fbp-1 (Fructose-1,6-bisphosphatase), Neurospora crassa

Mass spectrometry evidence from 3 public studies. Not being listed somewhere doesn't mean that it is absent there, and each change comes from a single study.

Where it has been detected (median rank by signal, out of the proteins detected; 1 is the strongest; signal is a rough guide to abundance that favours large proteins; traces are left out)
- conidia: no. 230 of 3600 (1 study)
- mycelium: no. 520 of 3600 (1 study)
- cultured cells: no. 1900 of 3200 (2 studies)